## Caenorhabditis elegans C01H6.8 Sensitive to high expression protein 9, mitochondrial

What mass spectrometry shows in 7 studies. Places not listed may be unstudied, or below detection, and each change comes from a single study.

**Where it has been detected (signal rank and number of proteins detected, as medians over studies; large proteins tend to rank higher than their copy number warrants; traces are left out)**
whole organism — rank 2400 of 4900 (2 studies, 2300 to 2600)
young adult — rank 3100 of 5200 (2 studies, 2800 to 3300)
whole animal — rank 3400 of 6000 (1 study)

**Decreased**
UV-B (60 mJ/cm2, 6 h) vs mock treatment, in whole L1 larvae of Caenorhabditis elegans lin-52(n771) mutants: 4.6-fold (n=5)
cisplatin (300 ug/ml, 6 h) vs untreated, in 1-day-old adult Caenorhabditis elegans wild-type worms: 1.3-fold (n=4)
cisplatin (300 ug/ml, 6 h) vs untreated, in sek-1 mutants, in 1-day-old adult Caenorhabditis elegans sek-1 mutant worms: 1.4-fold (n=4)

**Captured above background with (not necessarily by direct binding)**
SUTU-7::TurboID pull-down vs rab-3 promoter TurboID control pull-down, in streptavidin pull-downs from whole-worm lysates of Caenorhabditis elegans: quantified only in SUTU-7 TurboID (n=3)